Title: Danio rerio ncbp3 (Nuclear cap-binding protein subunit 3) [Q803E1]

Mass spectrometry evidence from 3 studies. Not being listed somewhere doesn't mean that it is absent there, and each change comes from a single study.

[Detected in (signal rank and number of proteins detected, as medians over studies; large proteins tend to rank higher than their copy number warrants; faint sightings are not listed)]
  larval trunk; #640 of 5700 (1 study)
  embryo; #2200 of 7700 (1 study)
  PAC2 cells; #3700 of 6400 (1 study)